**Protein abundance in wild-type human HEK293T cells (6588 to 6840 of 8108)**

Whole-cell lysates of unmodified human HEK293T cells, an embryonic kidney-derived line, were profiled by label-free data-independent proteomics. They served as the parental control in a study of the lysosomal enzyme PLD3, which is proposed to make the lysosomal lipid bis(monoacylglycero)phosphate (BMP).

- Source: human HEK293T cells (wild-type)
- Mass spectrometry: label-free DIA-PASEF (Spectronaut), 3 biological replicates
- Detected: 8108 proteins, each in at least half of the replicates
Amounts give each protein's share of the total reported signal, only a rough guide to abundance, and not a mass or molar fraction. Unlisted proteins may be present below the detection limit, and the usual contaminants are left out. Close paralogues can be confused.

rank	gene	accession	name	share (ppm)
6588	NMT2	O60551	Glycylpeptide N-tetradecanoyltransferase 2	8.7
6589	TSHZ3	Q63HK5	Teashirt homolog 3	8.7
6590	ZNF608	Q9ULD9	Zinc finger protein 608	8.7
6591	ABCB1	P08183	ATP-dependent translocase ABCB1	8.7
6592	SNX21	Q969T3	Sorting nexin-21	8.7
6593	WWC1	Q8IX03	Protein KIBRA	8.7
6594	CTC1	Q2NKJ3	CST complex subunit CTC1	8.7
6595	NEK6	Q9HC98	Serine/threonine-protein kinase Nek6	8.7
6596	PWWP3A	Q2TAK8	PWWP domain-containing DNA repair factor 3A	8.7
6597	ELK1	P19419	ETS domain-containing protein Elk-1	8.7
6598	ILRUN	Q9H6K1	Protein ILRUN	8.7
6599	FBXO28	Q9NVF7	F-box only protein 28	8.7
6600	ICMT	O60725	Protein-S-isoprenylcysteine O-methyltransferase	8.7
6601	AP5S1	Q9NUS5	AP-5 complex subunit sigma-1	8.7
6602	ELF1	P32519	ETS-related transcription factor Elf-1	8.7
6603	LIPA	P38571	Lysosomal acid lipase/cholesteryl ester hydrolase	8.7
6604	DEAF1	O75398	Deformed epidermal autoregulatory factor 1 homolog	8.7
6605	OFD1	O75665	Centriole and centriolar satellite protein OFD1	8.7
6606	GFOD2	Q3B7J2	Glucose-fructose oxidoreductase domain-containing protein 2	8.7
6607	MPC1	Q9Y5U8	Mitochondrial pyruvate carrier 1	8.6
6608	PTPRK	Q15262	Receptor-type tyrosine-protein phosphatase kappa	8.6
6609	NPHP3	Q7Z494	Nephrocystin-3	8.6
6610	PRKAG2	Q9UGJ0	5'-AMP-activated protein kinase subunit gamma-2	8.6
6611	WEE1	P30291	Wee1-like protein kinase	8.6
6612	DNM3	Q9UQ16	Dynamin-3	8.6
6613	REEP6	Q96HR9	Receptor expression-enhancing protein 6	8.6
6614	RRP36	Q96EU6	Ribosomal RNA processing protein 36 homolog	8.6
6615	FLJ10404	A0A024R7R5	FAM193 C-terminal domain-containing protein	8.6
6616	MTFR2	Q6P444	Mitochondrial fission regulator 2	8.6
6617	SMTN	P53814	Smoothelin	8.6
6618	MORC4	Q8TE76	MORC family CW-type zinc finger protein 4	8.6
6619	LATS1	O95835	Serine/threonine-protein kinase LATS1	8.6
6620	KIAA1191	Q96A73	Putative monooxygenase p33MONOX	8.6
6621	MAN2B2	Q9Y2E5	Epididymis-specific alpha-mannosidase	8.6
6622	NAXD	Q8IW45	ATP-dependent (S)-NAD(P)H-hydrate dehydratase	8.6
6623	DENND11	A4D1U4	DENN domain-containing protein 11	8.6
6624	PANK1	Q8TE04	Pantothenate kinase 1	8.6
6625	SH2D5	Q6ZV89	SH2 domain-containing protein 5	8.5
6626	ABTB2	Q8N961	Ankyrin repeat and BTB/POZ domain-containing protein 2	8.5
6627	DOT1L	Q8TEK3	Histone-lysine N-methyltransferase, H3 lysine-79 specific	8.5
6628	HLA-B	P01889	HLA class I histocompatibility antigen, B alpha chain	8.5
6629	BTBD2	Q9BX70	BTB/POZ domain-containing protein 2	8.5
6630	RBM20	Q5T481	RNA-binding protein 20	8.5
6631	HIGD1A	Q9Y241	HIG1 domain family member 1A, mitochondrial	8.5
6632	RFX2	P48378	DNA-binding protein RFX2	8.5
6633	UBXN2A	P68543	UBX domain-containing protein 2A	8.5
6634	SNAPC5	O75971	snRNA-activating protein complex subunit 5	8.5
6635	KMT2B	Q9UMN6	Histone-lysine N-methyltransferase 2B	8.5
6636	UBE3D	Q7Z6J8	E3 ubiquitin-protein ligase E3D	8.5
6637	KAT2B	Q92831	Histone acetyltransferase KAT2B	8.5
6638	KDSR	Q06136	3-ketodihydrosphingosine reductase	8.5
6639	POSTN	Q15063	Periostin	8.5
6640	FBXO45	P0C2W1	F-box/SPRY domain-containing protein 1	8.5
6641	INPP5A	Q14642	Inositol polyphosphate-5-phosphatase A	8.5
6642	PCTP	Q9UKL6	Phosphatidylcholine transfer protein	8.5
6643	POLK	Q9UBT6	DNA polymerase kappa	8.5
6644	ARMC5	Q96C12	Armadillo repeat-containing protein 5	8.5
6645	ABHD12	Q8N2K0	Lysophosphatidylserine lipase ABHD12	8.5
6646	CACNA2D2	Q9NY47	Voltage-dependent calcium channel subunit alpha-2/delta-2	8.4
6647	ZC4H2	Q9NQZ6	Zinc finger C4H2 domain-containing protein	8.4
6648	C1orf226	A1L170	Uncharacterized protein C1orf226	8.4
6649	PHF20L1	A8MW92	PHD finger protein 20-like protein 1	8.4
6650	PDLIM2	B3KPU0	PDZ and LIM domain 2	8.4
6651	USP54	Q70EL1	Ubiquitin carboxyl-terminal hydrolase 54	8.4
6652	GEN1	Q17RS7	Flap endonuclease GEN homolog 1	8.4
6653	TSR3	Q9UJK0	18S rRNA aminocarboxypropyltransferase	8.4
6654	MGARP	Q8TDB4	Protein MGARP	8.4
6655	TBC1D1	Q86TI0	TBC1 domain family member 1	8.4
6656	MRPS16	Q9Y3D3	Small ribosomal subunit protein bS16m	8.4
6657	MED28	Q9H204	Mediator of RNA polymerase II transcription subunit 28	8.4
6658	RNF138	Q8WVD3	E3 ubiquitin-protein ligase RNF138	8.4
6659	PALB2	Q86YC2	Partner and localizer of BRCA2	8.4
6660	IL17RA	Q96F46	Interleukin-17 receptor A	8.4
6661	NCOA1	Q15788	Nuclear receptor coactivator 1	8.3
6662	TUSC1	Q2TAM9	Tumor suppressor candidate gene 1 protein	8.3
6663	STK35	Q8TDR2	Serine/threonine-protein kinase 35	8.3
6664	RFX1	P22670	MHC class II regulatory factor RFX1	8.3
6665	MAGT1	Q9H0U3	Dolichyl-diphosphooligosaccharide--protein glycosyltransferase subunit MAGT1	8.3
6666	ABCB8	Q9NUT2	Mitochondrial potassium channel ATP-binding subunit	8.3
6667	KIAA1549	Q9HCM3	UPF0606 protein KIAA1549	8.3
6668	GBA2	Q9HCG7	Non-lysosomal glucosylceramidase	8.3
6669	PUS10	Q3MIT2	tRNA pseudouridine synthase Pus10	8.3
6670	PCNX3	Q9H6A9	Pecanex-like protein 3	8.3
6671	TMEM245	Q9H330	Transmembrane protein 245	8.3
6672	CAPG	P40121	Macrophage-capping protein	8.3
6673	ANKIB1	Q9P2G1	Ankyrin repeat and IBR domain-containing protein 1	8.3
6674	MINDY1	Q8N5J2	Ubiquitin carboxyl-terminal hydrolase MINDY-1	8.3
6675	NIBAN1	Q9BZQ8	Protein Niban 1	8.3
6676	RENBP	P51606	N-acylglucosamine 2-epimerase	8.3
6677	SDC4-ROS1_S4	M1VE83	Tyrosine-protein kinase receptor	8.3
6678	CSNK1G2	P78368	Casein kinase I isoform gamma-2	8.3
6679	SUN2	Q9UH99	SUN domain-containing protein 2	8.3
6680	SS18L2	Q9UHA2	SS18-like protein 2	8.3
6681	NRBF2	Q96F24	Nuclear receptor-binding factor 2	8.3
6682	MAPKAP1	Q9BPZ7	Target of rapamycin complex 2 subunit MAPKAP1	8.3
6683	SVBP	Q8N300	Small vasohibin-binding protein	8.2
6684	KDM5B	Q9UGL1	Lysine-specific demethylase 5B	8.2
6685	ATXN7L2	A0A804HIT1	Ataxin 7 like 2	8.2
6686	PACS2	Q86VP3	Phosphofurin acidic cluster sorting protein 2	8.2
6687	TMEM135	Q86UB9	Transmembrane protein 135	8.2
6688	DEPDC1B	Q8WUY9	DEP domain-containing protein 1B	8.2
6689	ICA1	Q05084	Islet cell autoantigen 1	8.2
6690	FBXO17	Q96EF6	F-box only protein 17	8.2
6691	ATP8	A0A346LZT4	ATP synthase protein 8	8.2
6692	RNF11	Q9Y3C5	RING finger protein 11	8.2
6693	CIC	Q96RK0	Protein capicua homolog	8.2
6694	MID2	Q9UJV3	Probable E3 ubiquitin-protein ligase MID2	8.2
6695	POLI	Q9UNA4	DNA polymerase iota	8.2
6696	OSBPL7	Q9BZF2	Oxysterol-binding protein-related protein 7	8.2
6697	DNAJC6	O75061	Auxilin	8.2
6698	REEP4	Q9H6H4	Receptor expression-enhancing protein 4	8.2
6699	ZGRF1	Q86YA3	5'-3' DNA helicase ZGRF1	8.2
6700	LPCAT3	Q6P1A2	Lysophospholipid acyltransferase 5	8.2
6701	HABP4	Q5JVS0	Intracellular hyaluronan-binding protein 4	8.2
6702	ZNF430	Q2NKJ9	Zinc finger protein 430	8.2
6703	AGGF1	Q8N302	Angiogenic factor with G patch and FHA domains 1	8.2
6704	PLD2	O14939	Phospholipase D2	8.2
6705	ZNF76	P36508	Zinc finger protein 76	8.1
6706	CENPT	Q96BT3	Centromere protein T	8.1
6707	FADS1	O60427	Acyl-CoA (8-3)-desaturase	8.1
6708	HYKK	A2RU49	Hydroxylysine kinase	8.1
6709	TMEM68	Q96MH6	DGAT1/2-independent enzyme synthesizing storage lipids	8.1
6710	CCNT2	O60583	Cyclin-T2	8.1
6711	MMAA	Q8IVH4	Methylmalonic aciduria type A protein, mitochondrial	8.1
6712	PBX3	P40426	Pre-B-cell leukemia transcription factor 3	8.1
6713	LRFN1	Q9P244	Leucine-rich repeat and fibronectin type III domain-containing protein 1	8.1
6714	CHKB	Q9Y259	Choline/ethanolamine kinase	8.1
6715	RTEL1	Q9NZ71	Regulator of telomere elongation helicase 1	8.1
6716	TCEA2	Q15560	Transcription elongation factor A protein 2	8.1
6717	TEX30	Q5JUR7	Testis-expressed protein 30	8.1
6718	ZNF518A	Q6AHZ1	Zinc finger protein 518A	8.1
6719	RHBDD3	Q9Y3P4	Rhomboid domain-containing protein 3	8.1
6720	DAD1	P61803	Dolichyl-diphosphooligosaccharide--protein glycosyltransferase subunit DAD1	8.1
6721	DNAJC1	Q96KC8	DnaJ homolog subfamily C member 1	8.1
6722	NUDT18	Q6ZVK8	8-oxo-dGDP phosphatase NUDT18	8.1
6723	SFMBT1	Q9UHJ3	Scm-like with four MBT domains protein 1	8.1
6724	R3HCC1	Q9Y3T6	R3H and coiled-coil domain-containing protein 1	8
6725	ABCC5	O15440	ATP-binding cassette sub-family C member 5	8
6726	KCTD21	Q4G0X4	BTB/POZ domain-containing protein KCTD21	8
6727	CDCA7L	Q96GN5	Cell division cycle-associated 7-like protein	8
6728	TIMM10B	Q9Y5J6	Mitochondrial import inner membrane translocase subunit Tim10 B	8
6729	KLHDC2	Q9Y2U9	Kelch domain-containing protein 2	8
6730	FAM200C	Q8IZ13	Protein FAM200C	8
6731	UBE2E2	C9J180	Ubiquitin conjugating enzyme E2 E2	8
6732	ZRANB3	Q5FWF4	DNA annealing helicase and endonuclease ZRANB3	8
6733	TSPAN15	O95858	Tetraspanin-15	8
6734	RND3	P61587	Rho-related GTP-binding protein RhoE	8
6735	WRAP73	Q9P2S5	WD repeat-containing protein WRAP73	8
6736	FGFR4	P22455	Fibroblast growth factor receptor 4	8
6737	FUNDC2	Q9BWH2	FUN14 domain-containing protein 2	8
6738	THAP4	Q8WY91	Peroxynitrite isomerase THAP4	8
6739	PPP1R12B	O60237	Protein phosphatase 1 regulatory subunit 12B	8
6740	B4DGC1	B4DGC1	cDNA FLJ59877, highly similar to LAG1 longevity assurance homolog 5	8
6741	SLC38A9	Q8NBW4	Neutral amino acid transporter 9	8
6742	A0A024R8Q0	A0A024R8Q0	Septin 9, isoform CRA_b	8
6743	ANKRD13C	Q8N6S4	Ankyrin repeat domain-containing protein 13C	8
6744	TIMM21	Q9BVV7	Mitochondrial import inner membrane translocase subunit Tim21	7.9
6745	CRIP2	P52943	Cysteine-rich protein 2	7.9
6746	HROB	Q8N3J3	Homologous recombination OB-fold protein	7.9
6747	WASH3P/WASH2P	C4AMC7	Putative WAS protein family homolog 3	7.9
6748	SEC62	Q99442	Translocation protein SEC62	7.9
6749	PTOV1	Q86YD1	Prostate tumor-overexpressed gene 1 protein	7.9
6750	ACBD5	A0A7I2V2M2	Acyl-CoA-binding domain-containing protein 5	7.9
6751	LYST	Q99698	Lysosomal-trafficking regulator	7.9
6752	FMN2	A0A7P0TA49	Formin 2	7.9
6753	LMTK2	Q8IWU2	Serine/threonine-protein kinase LMTK2	7.9
6754	TWNK	Q96RR1	Twinkle mtDNA helicase	7.9
6755	FBXO46	Q6PJ61	F-box only protein 46	7.9
6756	ATF6	P18850	Cyclic AMP-dependent transcription factor ATF-6 alpha	7.9
6757	MYO5C	Q9NQX4	Unconventional myosin-Vc	7.9
6758	FTL	P02792	Ferritin light chain	7.9
6759	POM121	Q96HA1	Nuclear envelope pore membrane protein POM 121	7.9
6760	RTN2	O75298	Reticulon-2	7.9
6761	EHBP1L1	Q8N3D4	EH domain-binding protein 1-like protein 1	7.9
6762	AFG1L	Q8WV93	AFG1-like ATPase	7.9
6763	ZNF358	Q9NW07	Zinc finger protein 358	7.9
6764	BNIP2	Q12982	BCL2/adenovirus E1B 19 kDa protein-interacting protein 2	7.9
6765	SLC26A2	P50443	Sulfate transporter	7.9
6766	NDRG4	Q9ULP0	Protein NDRG4	7.8
6767	LONP2	Q86WA8	Lon protease homolog 2, peroxisomal	7.8
6768	ALDH1A3	P47895	Retinaldehyde dehydrogenase 3	7.8
6769	BICRA	Q9NZM4	BRD4-interacting chromatin-remodeling complex-associated protein	7.8
6770	ZMIZ2	Q8NF64	Zinc finger MIZ domain-containing protein 2	7.8
6771	AXIN1	O15169	Axin-1	7.8
6772	UNKL	A0A0A0MRZ1	Unk like zinc finger	7.8
6773	SLF2	Q8IX21	SMC5-SMC6 complex localization factor protein 2	7.8
6774	B3GNTL1	Q67FW5	Queuosine-tRNA galactosyltransferase	7.8
6775	LDHD	Q86WU2	Probable D-lactate dehydrogenase, mitochondrial	7.8
6776	FAM114A1	Q8IWE2	Protein NOXP20	7.8
6777	B3KW44	B3KW44	tRNA N(3)-methylcytidine methyltransferase	7.8
6778	DOK1	Q99704	Docking protein 1	7.8
6779	DOLPP1	Q86YN1	Dolichyldiphosphatase 1	7.8
6780	B4DMJ8	B4DMJ8	cDNA FLJ52116, highly similar to Rho-related GTP-binding protein RhoB	7.7
6781	FBXL8	Q96CD0	F-box/LRR-repeat protein 8	7.7
6782	TTC14	Q96N46	Tetratricopeptide repeat protein 14	7.7
6783	CAPN15	O75808	Calpain-15	7.7
6784	ZNF800	Q2TB10	Zinc finger protein 800	7.7
6785	NBR1	Q14596	Next to BRCA1 gene 1 protein	7.7
6786	TMEM209	Q96SK2	Transmembrane protein 209	7.7
6787	ATRN	O75882	Attractin	7.7
6788	ROMO1	P60602	Reactive oxygen species modulator 1	7.7
6789	CNTFR	P26992	Ciliary neurotrophic factor receptor subunit alpha	7.7
6790	CAPN5	O15484	Calpain-5	7.7
6791	PARD6G	Q9BYG4	Partitioning defective 6 homolog gamma	7.7
6792	KAT5	Q92993	Histone acetyltransferase KAT5	7.7
6793	ARL10	Q8N8L6	ADP-ribosylation factor-like protein 10	7.7
6794	LMF2	Q9BU23	Lipase maturation factor 2	7.7
6795	GSTA4	O15217	Glutathione S-transferase A4	7.7
6796	HMBOX1	Q6NT76	Homeobox-containing protein 1	7.7
6797	PNMA2	Q9UL42	Paraneoplastic antigen Ma2	7.7
6798	NSD3	Q9BZ95	Histone-lysine N-methyltransferase NSD3	7.7
6799	PPT2	A0A0G2JKR3	Lysosomal thioesterase PPT2	7.7
6800	NBEAL1	Q6ZS30	Neurobeachin-like protein 1	7.7
6801	ARFGEF3	Q5TH69	Brefeldin A-inhibited guanine nucleotide-exchange protein 3	7.6
6802	TMED3	Q9Y3Q3	Transmembrane emp24 domain-containing protein 3	7.6
6803	ZNF8	P17098	Zinc finger protein 8	7.6
6804	TMEM94	Q12767	Transmembrane protein 94	7.6
6805	NFYA	P23511	Nuclear transcription factor Y subunit alpha	7.6
6806	ASAP3	Q8TDY4	Arf-GAP with SH3 domain, ANK repeat and PH domain-containing protein 3	7.6
6807	HEXIM2	Q96MH2	Protein HEXIM2	7.6
6808	SLC25A26	Q70HW3	Mitochondrial S-adenosylmethionine carrier protein	7.6
6809	PHYH	O14832	Phytanoyl-CoA dioxygenase, peroxisomal	7.6
6810	B4DHL7	B4DHL7	Pyridoxal-dependent decarboxylase domain-containing protein 1	7.6
6811	GALC	P54803	Galactocerebrosidase	7.6
6812	UBOX5	O94941	RING finger protein 37	7.6
6813	MGRN1	O60291	E3 ubiquitin-protein ligase MGRN1	7.6
6814	STK33	Q9BYT3	Serine/threonine-protein kinase 33	7.6
6815	BCL9L	Q86UU0	B-cell CLL/lymphoma 9-like protein	7.6
6816	ATF4	P18848	Cyclic AMP-dependent transcription factor ATF-4	7.6
6817	TAFAZZIN	Q16635	Tafazzin	7.6
6818	DSTYK	Q6XUX3	Dual serine/threonine and tyrosine protein kinase	7.6
6819	PLGRKT	Q9HBL7	Plasminogen receptor (KT)	7.6
6820	CTDSP1	Q9GZU7	Carboxy-terminal domain RNA polymerase II polypeptide A small phosphatase 1	7.6
6821	KIAA0319L	Q8IZA0	Dyslexia-associated protein KIAA0319-like protein	7.6
6822	ATP1A3	P13637	Sodium/potassium-transporting ATPase subunit alpha-3	7.6
6823	DCBLD2	Q96PD2	Discoidin, CUB and LCCL domain-containing protein 2	7.6
6824	C4orf46	Q504U0	Renal cancer differentiation gene 1 protein	7.6
6825	CASC5	Q05C46	CASC5 protein	7.6
6826	RCE1	Q9Y256	CAAX prenyl protease 2	7.5
6827	MED6	O75586	Mediator of RNA polymerase II transcription subunit 6	7.5
6828	DYNLT2B	Q8WW35	Dynein light chain Tctex-type protein 2B	7.5
6829	ERCC8	Q13216	DNA excision repair protein ERCC-8	7.5
6830	CENPO	Q9BU64	Centromere protein O	7.5
6831	NEK2	P51955	Serine/threonine-protein kinase Nek2	7.5
6832	E2F5	Q15329	Transcription factor E2F5	7.5
6833	RNF34	Q969K3	E3 ubiquitin-protein ligase RNF34	7.5
6834	RASSF4	Q9H2L5	Ras association domain-containing protein 4	7.5
6835	SLC41A3	Q96GZ6	Solute carrier family 41 member 3	7.5
6836	PIP5K1C	O60331	Phosphatidylinositol 4-phosphate 5-kinase type-1 gamma	7.5
6837	ZNF624	Q9P2J8	Zinc finger protein 624	7.5
6838	ALG6	Q9Y672	Dolichyl pyrophosphate Man9GlcNAc2 alpha-1,3-glucosyltransferase	7.5
6839	AP1AR	Q63HQ0	AP-1 complex-associated regulatory protein	7.5
6840	PPP1R9A	Q9ULJ8	Neurabin-1	7.5